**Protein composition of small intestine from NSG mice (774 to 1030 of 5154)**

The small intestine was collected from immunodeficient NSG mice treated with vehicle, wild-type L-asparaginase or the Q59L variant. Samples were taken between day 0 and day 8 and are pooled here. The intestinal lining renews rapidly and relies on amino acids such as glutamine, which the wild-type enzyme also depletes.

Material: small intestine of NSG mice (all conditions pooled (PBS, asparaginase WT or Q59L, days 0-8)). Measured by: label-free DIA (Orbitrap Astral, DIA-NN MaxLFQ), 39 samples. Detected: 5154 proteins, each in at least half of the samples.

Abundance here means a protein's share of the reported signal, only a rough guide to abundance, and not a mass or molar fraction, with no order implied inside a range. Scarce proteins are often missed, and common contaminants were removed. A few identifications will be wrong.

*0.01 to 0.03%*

| Gene name | Name |
| --- | --- |
| Abce1 | ATP-binding cassette sub-family E member 1 |
| Abcf1 | ATP-binding cassette sub-family F member 1 |
| Acot7 | Cytosolic acyl coenzyme A thioester hydrolase |
| Acox2 | Peroxisomal acyl-coenzyme A oxidase 2 |
| Ada | Adenosine deaminase |
| Adi1 | Acireductone dioxygenase |
| Adsl | Adenylosuccinate lyase |
| Afg3l2 | Mitochondrial inner membrane m-AAA protease component AFG3L2 |
| Agmat | Guanidino acid hydrolase, mitochondrial |
| Ahnak2 | AHNAK nucleoprotein 2 |
| Aifm1 | Apoptosis-inducing factor 1, mitochondrial |
| Akr1c19 | Aldo-keto reductase family 1, member C19 |
| Aldh16a1 | Aldehyde dehydrogenase family 16 member A1 |
| Aldh1a3 | Retinaldehyde dehydrogenase 3 |
| Aldh1a7 | Aldehyde dehydrogenase, cytosolic 1 |
| Aldh6a1 | Methylmalonate-semialdehyde/malonate-semialdehyde dehydrogenase [acylating], mitochondrial |
| Anxa1 | Annexin A1 |
| Anxa5 | Annexin A5 |
| Anxa7 | Annexin A7 |
| Ap2a1 | AP-2 complex subunit alpha-1 |
| Apeh | Acylamino-acid-releasing enzyme |
| Apool | MICOS complex subunit Mic27 |
| Aprt | Adenine phosphoribosyltransferase |
| Arl8b | ADP-ribosylation factor-like protein 8B |
| Arpc3 | Actin-related protein 2/3 complex subunit 3 |
| Arpc5l | Actin-related protein 2/3 complex subunit 5-like protein |
| Asah1 | Acid ceramidase |
| Asns | Asparagine synthetase [glutamine-hydrolyzing] |
| Atad3a | ATPase family AAA domain-containing protein 3A |
| Atp6v1a | V-type proton ATPase catalytic subunit A |
| Azgp1 | Zinc-alpha-2-glycoprotein |
| B3gnt3 | N-acetyllactosaminide beta-1,3-N-acetylglucosaminyltransferase 3 |
| Bax | Apoptosis regulator BAX |
| Bcap31 | B-cell receptor-associated protein 31 |
| Bche | Cholinesterase |
| Bclaf1 | Bcl-2-associated transcription factor 1 |
| Blmh | Bleomycin hydrolase |
| Bpnt1 | 3'(2'),5'-bisphosphate nucleotidase 1 |
| Bsg | Basigin |
| Btf3 | Transcription factor BTF3 |
| Bzw1 | eIF5-mimic protein 2 |
| C3 | Complement C3 |
| Ca3 | Carbonic anhydrase 3 |
| Cacna1s | Voltage-dependent L-type calcium channel subunit alpha-1S |
| Camk2d | Calcium/calmodulin-dependent protein kinase type II subunit delta |
| Cand1 | Cullin-associated NEDD8-dissociated protein 1 |
| Capn1 | Calpain-1 catalytic subunit |
| Caprin1 | Caprin-1 |
| Carhsp1 | Calcium-regulated heat stable protein 1 |
| Ccdc85c | Coiled-coil domain-containing protein 85C |
| Cct7 | T-complex protein 1 subunit eta |
| Cdc37 | Hsp90 co-chaperone Cdc37 |
| Cdhr2 | Cadherin-related family member 2 |
| Ces1c | Carboxylesterase 1C |
| Ces2g | Carboxylic ester hydrolase |
| Clic5 | Chloride intracellular channel protein 5 |
| Cmas | N-acylneuraminate cytidylyltransferase |
| Cnpy2 | Protein canopy homolog 2 |
| Col6a1 | Collagen alpha-1(VI) chain |
| Col6a2 | Collagen alpha-2(VI) chain |
| Cpne3 | Copine-3 |
| Cpsf6 | Cleavage and polyadenylation specificity factor subunit 6 |
| Cpt1a | Carnitine O-palmitoyltransferase 1, liver isoform |
| Csnk2a1 | Casein kinase II subunit alpha |
| Ctnnal1 | Alpha-catulin |
| Ctsd | Cathepsin D |
| Cygb | Cytoglobin |
| Cyp3a11 | Cytochrome P450 3A11 |
| Cyp3a13 | Cytochrome P450 3A13 |
| Dbnl | Drebrin-like protein |
| Dcps | m7GpppX diphosphatase |
| Dctn2 | Dynactin subunit 2 |
| Ddx19a | ATP-dependent RNA helicase DDX19A |
| Ddx21 | Nucleolar RNA helicase 2 |
| Dhrs1 | Dehydrogenase/reductase SDR family member 1 |
| Dhx15 | ATP-dependent RNA helicase DHX15 |
| Dhx9 | ATP-dependent RNA helicase A |
| Diaph1 | Protein diaphanous homolog 1 |
| Dsp | Desmoplakin |
| Dync1li1 | Cytoplasmic dynein 1 light intermediate chain 1 |
| Eef1d | Elongation factor 1-delta |
| Eif1ax | Eukaryotic translation initiation factor 1A, X-chromosomal |
| Eif2s3x | Eukaryotic translation initiation factor 2 subunit 3, X-linked |
| Eif3c | Eukaryotic translation initiation factor 3 subunit C |
| Eif3j1/Eif3j2 | Eukaryotic translation initiation factor 3 subunit J-A |
| Eif3l | Eukaryotic translation initiation factor 3 subunit L |
| Eif3m | Eukaryotic translation initiation factor 3 subunit M |
| Endog | Endonuclease G, mitochondrial |
| Enoph1 | Enolase-phosphatase E1 |
| Epb41l2 | Band 4.1-like protein 2 |
| Ephx2 | Bifunctional epoxide hydrolase 2 |
| Eps8l3 | Epidermal growth factor receptor kinase substrate 8-like protein 3 |
| Erap1 | Endoplasmic reticulum aminopeptidase 1 |
| Esd | S-formylglutathione hydrolase |
| Ethe1 | Persulfide dioxygenase ETHE1, mitochondrial |
| Exoc2 | Exocyst complex component 2 |
| Exoc5 | Exocyst complex component 5 |
| Farsb | Phenylalanine--tRNA ligase beta subunit |
| Fgb | Fibrinogen beta chain |
| Fkbp3 | Peptidyl-prolyl cis-trans isomerase FKBP3 |
| Fubp1 | Far upstream element-binding protein 1 |
| Fuca1 | Tissue alpha-L-fucosidase |
| Gal | Galanin peptides |
| Gart | Trifunctional purine biosynthetic protein adenosine-3 |
| Gatd3 | Glutamine amidotransferase-like class 1 domain-containing protein 3, mitochondrial |
| Gclc | Glutamate--cysteine ligase catalytic subunit |
| Gfpt1 | Glutamine--fructose-6-phosphate aminotransferase [isomerizing] 1 |
| Gfus | GDP-L-fucose synthase |
| Glod5 | Glyoxalase domain-containing protein 5 |
| Gmppb | Mannose-1-phosphate guanylyltransferase catalytic subunit beta |
| Gmps | GMP synthase [glutamine-hydrolyzing] |
| Gnpda1 | Glucosamine-6-phosphate deaminase 1 |
| Grhpr | Glyoxylate reductase/hydroxypyruvate reductase |
| Gspt1 | Eukaryotic peptide chain release factor GTP-binding subunit ERF3A |
| Gsta3 | Glutathione S-transferase A3 |
| Gstk1 | Glutathione S-transferase kappa 1 |
| H2-K1 | H-2 class I histocompatibility antigen, K-B alpha chain |
| Hars1 | Histidine--tRNA ligase, cytoplasmic |
| Hexb | Beta-hexosaminidase subunit beta |
| Hint2 | Adenosine 5'-monophosphoramidase HINT2 |
| Hm13 | Signal peptide peptidase |
| Hnrnpab | Heterogeneous nuclear ribonucleoprotein A/B |
| Hprt1 | Hypoxanthine-guanine phosphoribosyltransferase |
| Hsd17b12 | Very-long-chain 3-oxoacyl-CoA reductase |
| Hsdl2 | Hydroxysteroid dehydrogenase-like protein 2 |
| Hspb1 | Heat shock protein beta-1 |
| Hsph1 | Heat shock protein 105 kDa |
| Iars1 | Isoleucine--tRNA ligase, cytoplasmic |
| Iars2 | Isoleucine--tRNA ligase, mitochondrial |
| Ide | Insulin-degrading enzyme |
| Ist1 | IST1 homolog |
| Kank2 | KN motif and ankyrin repeat domain-containing protein 2 |
| Kif5b | Kinesin-1 heavy chain |
| Kpnb1 | Importin subunit beta-1 |
| Lamb1 | Laminin subunit beta-1 |
| Lamc1 | Laminin subunit gamma-1 |
| Lmnb2 | Lamin-B2 |
| Lypla1 | Acyl-protein thioesterase 1 |
| Macroh2a2 | Core histone macro-H2A.2 |
| Mapk1 | Mitogen-activated protein kinase 1 |
| Mapk13 | Mitogen-activated protein kinase 13 |
| Mcam | Cell surface glycoprotein MUC18 |
| Mgam | Sucrase-isomaltase, intestinal |
| Mical1 | [F-actin]-monooxygenase MICAL1 |
| Mob1b/Mob1a | MOB kinase activator 1B |
| Mogs | Mannosyl-oligosaccharide glucosidase |
| Mpi | Mannose-6-phosphate isomerase |
| Mpp1 | 55 kDa erythrocyte membrane protein |
| Mrpl40 | Large ribosomal subunit protein mL40 |
| Mtch2 | Mitochondrial carrier homolog 2 |
| Mtdh | Protein LYRIC |
| Mtx1 | Metaxin-1 |
| Muc2 | Mucin-2 |
| Myo18a | Unconventional myosin-XVIIIa |
| Myo1a | Unconventional myosin-Ia |
| Myo1c | Unconventional myosin-Ic |
| Myo7b | Unconventional myosin-VIIb |
| Nap1l1 | Nucleosome assembly protein 1-like 1 |
| Nap1l4 | Nucleosome assembly protein 1-like 4 |
| Napa | Alpha-soluble NSF attachment protein |
| Nedd4 | E3 ubiquitin-protein ligase NEDD4 |
| Nkapd1 | NKAP domain containing 1 |
| Nsf | Vesicle-fusing ATPase |
| Nsun2 | RNA cytosine C(5)-methyltransferase NSUN2 |
| Nudt4 | Diphosphoinositol polyphosphate phosphohydrolase 2 |
| Ogfr | Opioid growth factor receptor |
| Ogn | Mimecan |
| Pabpn1 | Polyadenylate-binding protein 2 |
| Pak1 | Serine/threonine-protein kinase PAK 1 |
| Parp1 | Poly [ADP-ribose] polymerase 1 |
| Pck2 | Phosphoenolpyruvate carboxykinase [GTP], mitochondrial |
| Pcyt2 | Ethanolamine-phosphate cytidylyltransferase |
| Pde12 | 2',5'-phosphodiesterase 12 |
| Pdlim7 | PDZ and LIM domain protein 7 |
| Pfdn2 | Prefoldin subunit 2 |
| Pgm1 | Phosphoglucomutase-1 |
| Phb1 | Prohibitin 1 |
| Pitpna | Phosphatidylinositol transfer protein alpha isoform |
| Pklr | Pyruvate kinase PKLR |
| Plpbp | Pyridoxal phosphate homeostasis protein |
| Por | NADPH--cytochrome P450 reductase |
| Postn | Periostin |
| Ppil1 | Peptidyl-prolyl cis-trans isomerase-like 1 |
| Ppp1r12a | Protein phosphatase 1 regulatory subunit 12A |
| Ppp1r7 | Protein phosphatase 1 regulatory subunit 7 |
| Ppp2cb | Serine/threonine-protein phosphatase 2A catalytic subunit beta isoform |
| Prdx3 | Thioredoxin-dependent peroxide reductase, mitochondrial |
| Prdx4 | Peroxiredoxin-4 |
| Preb | Guanine nucleotide-exchange factor SEC12 |
| Prelp | Prolargin |
| Prpf8 | Pre-mRNA-processing-splicing factor 8 |
| Prph | Peripherin |
| Prps2 | Ribose-phosphate pyrophosphokinase 2 |
| Psip1 | PC4 and SFRS1-interacting protein |
| Psmc1 | 26S proteasome regulatory subunit 4 |
| Psmd11 | 26S proteasome non-ATPase regulatory subunit 11 |
| Psmd3 | 26S proteasome non-ATPase regulatory subunit 3 |
| Psmd6 | 26S proteasome non-ATPase regulatory subunit 6 |
| Puf60 | Poly(U)-binding-splicing factor PUF60 |
| Rab5a | Ras-related protein Rab-5A |
| Rab6a | Ras-related protein Rab-6A |
| Rbbp7 | Histone-binding protein RBBP7 |
| Rcc1 | Regulator of chromosome condensation |
| Rpl10 | Large ribosomal subunit protein uL16 |
| Rpl26 | Large ribosomal subunit protein uL24 |
| Rplp0 | Large ribosomal subunit protein uL10 |
| Rras | Ras-related protein R-Ras |
| Scpep1 | Retinoid-inducible serine carboxypeptidase |
| Sdf2l1 | Stromal cell-derived factor 2-like protein 1 |
| Sec22b | Vesicle-trafficking protein SEC22b |
| Sec31a | Protein transport protein Sec31A |
| Septin8 | Septin-8 |
| Septin9 | Septin-9 |
| Sf3a1 | Splicing factor 3A subunit 1 |
| Sf3b3 | Splicing factor 3B subunit 3 |
| Shmt2 | Serine hydroxymethyltransferase, mitochondrial |
| Skt | Sickle tail protein |
| Slc25a24 | Mitochondrial adenyl nucleotide antiporter SLC25A24 |
| Slc6a19 | Sodium-dependent neutral amino acid transporter B(0)AT1 |
| Slmap | Sarcolemmal membrane-associated protein |
| Snx2 | Sorting nexin-2 |
| Snx6 | Sorting nexin-6 |
| Son | Protein SON |
| Sorbs1 | Sorbin and SH3 domain-containing protein 1 |
| Sorbs2 | Sorbin and SH3 domain-containing protein 2 |
| Srp14 | Signal recognition particle 14 kDa protein |
| Srsf10 | Serine/arginine-rich splicing factor 10 |
| Ssr4 | Translocon-associated protein subunit delta |
| Stard10 | START domain-containing protein 10 |
| Strap | Serine-threonine kinase receptor-associated protein |
| Suclg2 | Succinate--CoA ligase [GDP-forming] subunit beta, mitochondrial |
| Supt16h | FACT complex subunit SPT16 |
| Synpo2 | Synaptopodin-2 |
| Tapbp | Tapasin |
| Tbc1d10b | TBC1 domain family member 10B |
| Tbca | Tubulin-specific chaperone A |
| Tcp1 | T-complex protein 1 subunit alpha |
| Tgfbi | Transforming growth factor-beta-induced protein ig-h3 |
| Tjp1 | Tight junction protein 1 |
| Tkfc | Triokinase/FMN cyclase |
| Tnks1bp1 | 182 kDa tankyrase-1-binding protein |
| Tns1 | Tensin-1 |
| Tomm40 | Mitochondrial import receptor subunit TOM40 homolog |
| Top1 | DNA topoisomerase 1 |
| Tpp2 | Tripeptidyl-peptidase 2 |
| Tspyl1 | Testis-specific Y-encoded-like protein 1 |
| U2af2 | Splicing factor U2AF 65 kDa subunit |
| Uap1 | UDP-N-acetylhexosamine pyrophosphorylase |
| Uba2 | SUMO-activating enzyme subunit 2 |
| Ube2n | Ubiquitin-conjugating enzyme E2 N |
| Ubqln1 | Ubiquilin-1 |
| Uchl3 | Ubiquitin carboxyl-terminal hydrolase isozyme L3 |
| Ugp2 | UTP--glucose-1-phosphate uridylyltransferase |
| Uso1 | General vesicular transport factor p115 |
| Vps35 | Vacuolar protein sorting-associated protein 35 |
| Vps4b | Vacuolar protein sorting-associated protein 4B |
| Yars1 | Tyrosine--tRNA ligase, cytoplasmic |